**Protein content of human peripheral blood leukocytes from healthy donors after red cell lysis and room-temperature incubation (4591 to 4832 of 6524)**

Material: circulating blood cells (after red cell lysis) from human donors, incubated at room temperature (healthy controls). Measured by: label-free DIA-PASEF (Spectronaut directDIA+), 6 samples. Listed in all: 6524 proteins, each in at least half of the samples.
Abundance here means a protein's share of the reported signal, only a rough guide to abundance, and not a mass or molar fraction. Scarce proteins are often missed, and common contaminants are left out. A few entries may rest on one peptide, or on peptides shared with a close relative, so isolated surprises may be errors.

INPP5K: 6.4 ppm; CYB561D2: 6.4 ppm; SIDT2: 6.4 ppm; ABC-type antigen peptide transporter (E7ENX8): 6.4 ppm; ALG1: 6.4 ppm; CRTC2: 6.4 ppm; RNF167: 6.4 ppm; GCDH: 6.4 ppm; TMF1: 6.4 ppm; B3GNT8: 6.4 ppm; STUB1: 6.4 ppm; WBP4: 6.4 ppm; CYTH2: 6.4 ppm; TXLNA: 6.3 ppm; PNKD: 6.3 ppm.
TMEM245: 6.3 ppm; DNAJC16: 6.3 ppm; P3H1: 6.3 ppm; ZFYVE26: 6.3 ppm; MIDEAS: 6.3 ppm; SLC9A9: 6.3 ppm; DCAF1: 6.3 ppm; ATP2B3: 6.3 ppm; EIF2AK4: 6.3 ppm; RPRD1A: 6.3 ppm; KRTCAP2: 6.3 ppm; MFAP1: 6.3 ppm; MGAT1: 6.3 ppm; CDK9: 6.3 ppm; NELFE: 6.3 ppm.
RWDD4: 6.3 ppm; TAPT1: 6.3 ppm; TOR2A: 6.3 ppm; PMS2P11: 6.3 ppm; FCGR1A: 6.3 ppm; AK4: 6.3 ppm; AKAP9: 6.3 ppm; ITFG1: 6.3 ppm; POLR1D: 6.3 ppm; MSL3: 6.3 ppm; LRCH1: 6.2 ppm; MINDY3: 6.2 ppm; PWP2: 6.2 ppm; HCCS: 6.2 ppm; MTIF3: 6.2 ppm.
HYPK: 6.2 ppm; ST3GAL6: 6.2 ppm; ZDHHC2: 6.2 ppm; EPB41L2: 6.2 ppm; NACC1: 6.2 ppm; UBL7: 6.2 ppm; MBP: 6.2 ppm; RGPD3: 6.2 ppm; ASF1A: 6.2 ppm; E2F4: 6.2 ppm; C1GALT1C1: 6.2 ppm; C15orf32: 6.2 ppm; XIAP: 6.2 ppm; MCM6: 6.2 ppm; RETREG2: 6.2 ppm.
THAP11: 6.2 ppm; UBE2L6: 6.2 ppm; SHFL: 6.2 ppm; AHCTF1: 6.1 ppm; TMEM165: 6.1 ppm; IL6ST: 6.1 ppm; MAEA: 6.1 ppm; ADGRE2: 6.1 ppm; WDR45: 6.1 ppm; STK32C: 6.1 ppm; OXA1L: 6.1 ppm; SEMA4B: 6.1 ppm; SMG9: 6.1 ppm; ISG20: 6.1 ppm; FAM98C: 6.1 ppm.
TREX1: 6.1 ppm; PHF20L1: 6.1 ppm; LY96: 6.1 ppm; TRIP13: 6.1 ppm; AFG2A: 6.1 ppm; VPS54: 6.1 ppm; ELAC2: 6.1 ppm; NMRAL1: 6.1 ppm; HCAR3/HCAR2: 6.1 ppm; TSC2: 6.1 ppm; ANAPC4: 6.1 ppm; MAP3K7: 6.1 ppm; PRXL2B: 6.1 ppm; GPATCH8: 6.1 ppm; MVB12A: 6.1 ppm.
DNAJC10: 6.1 ppm; HACL1: 6.1 ppm; UBR7: 6.1 ppm; PELI2: 6 ppm; GRSF1: 6 ppm; E2F3: 6 ppm; TFPI: 6 ppm; CKM: 6 ppm; SARS2: 6 ppm; CMTM6: 6 ppm; USE1: 6 ppm; UQCR11: 6 ppm; ARID3B: 6 ppm; GRAP: 6 ppm; IFIH1: 6 ppm.
C1GALT1: 6 ppm; ISY1: 6 ppm; PARP12: 6 ppm; CHM: 6 ppm; PAFAH2: 6 ppm; CRK: 6 ppm; DCTD: 6 ppm; ADNP: 6 ppm; POU2F3: 6 ppm; ASAP2: 6 ppm; METTL14: 6 ppm; INPP4B: 5.9 ppm; NDUFAF2: 5.9 ppm; MRPL2: 5.9 ppm; CSF3R: 5.9 ppm.
DNAJA3: 5.9 ppm; STIM2: 5.9 ppm; XK: 5.9 ppm; RILP: 5.9 ppm; ALCAM: 5.9 ppm; PHAF1: 5.9 ppm; SRSF2: 5.9 ppm; PPP1R14B: 5.9 ppm; NOSIP: 5.9 ppm; NDEL1: 5.9 ppm; AQP3: 5.9 ppm; VHL: 5.9 ppm; JUP: 5.9 ppm; TAF1: 5.9 ppm; PTPN22: 5.9 ppm.
SATB1: 5.9 ppm; NPC1: 5.9 ppm; WDR45B: 5.8 ppm; PARN: 5.8 ppm; RRM1: 5.8 ppm; ARHGEF38: 5.8 ppm; DTNBP1: 5.8 ppm; MAPK7: 5.8 ppm; BUD13: 5.8 ppm; IGHD: 5.8 ppm; VIRMA: 5.8 ppm; ZFPL1: 5.8 ppm; BLOC1S3: 5.8 ppm; MTCH1: 5.8 ppm; NSMAF: 5.8 ppm.
PHF12: 5.8 ppm; ABCB6: 5.8 ppm; HDAC3: 5.8 ppm; TNK2: 5.8 ppm; HACD4: 5.8 ppm; TMEM209: 5.8 ppm; RSBN1: 5.8 ppm; ERG28: 5.8 ppm; SETDB1: 5.8 ppm; JMJD6: 5.8 ppm; RAB34: 5.8 ppm; TMEM68: 5.8 ppm; TSC22D2: 5.8 ppm; ATCAY: 5.8 ppm; RGS2: 5.8 ppm.
BDH1: 5.8 ppm; AP4E1: 5.8 ppm; TBX21: 5.8 ppm; MRPL19: 5.8 ppm; TRA2A: 5.8 ppm; PIK3R5: 5.8 ppm; METTL21A: 5.7 ppm; ZC3H14: 5.7 ppm; NPL: 5.7 ppm; ISYNA1: 5.7 ppm; MED14: 5.7 ppm; MRPL39: 5.7 ppm; HIRA: 5.7 ppm; PIK3R4: 5.7 ppm; UBAP2L: 5.7 ppm.
MEF2D: 5.7 ppm; AKR1C1: 5.7 ppm; GFER: 5.7 ppm; HMG20A: 5.7 ppm; ING1: 5.7 ppm; CD163: 5.7 ppm; FHL2: 5.7 ppm; ALDH18A1: 5.7 ppm; ACSL6: 5.7 ppm; FDXR: 5.7 ppm; CRNKL1: 5.7 ppm; MED1: 5.7 ppm; TDRD7: 5.7 ppm; MYL6B: 5.7 ppm; LSG1: 5.7 ppm.
ABCC1: 5.7 ppm; JAK2: 5.7 ppm; CAMLG: 5.7 ppm; MRGBP: 5.7 ppm; MAPK1IP1L: 5.7 ppm; MRPL15: 5.7 ppm; CHD1L: 5.7 ppm; UBE2G1: 5.7 ppm; MAN1A1: 5.7 ppm; CNRIP1: 5.6 ppm; PAN3: 5.6 ppm; MT-ND5: 5.6 ppm; SAE1: 5.6 ppm; MBTD1: 5.6 ppm; PIEZO1: 5.6 ppm.
SETD1A: 5.6 ppm; EFR3A: 5.6 ppm; FUT8: 5.6 ppm; FERRY3: 5.6 ppm; CALCOCO1: 5.6 ppm; HPS6: 5.6 ppm; ITIH1: 5.6 ppm; MLST8: 5.6 ppm; NAA50: 5.6 ppm; INTS2: 5.6 ppm; ATAD1: 5.6 ppm; CD109: 5.6 ppm; METTL16: 5.6 ppm; TIMP3: 5.6 ppm; MAD2L1BP: 5.6 ppm.
AFG1L: 5.6 ppm; TNFSF10: 5.5 ppm; XAB2: 5.5 ppm; NFATC2IP: 5.5 ppm; MED21: 5.5 ppm; ATRN: 5.5 ppm; TCP11L1: 5.5 ppm; NOTCH1: 5.5 ppm; STARD3: 5.5 ppm; IDI1: 5.5 ppm; DDX47: 5.5 ppm; AKR1C3: 5.5 ppm; HEATR1: 5.5 ppm; DDX60: 5.5 ppm; GOLGA5: 5.5 ppm.
ABHD4: 5.5 ppm; EDEM1: 5.5 ppm.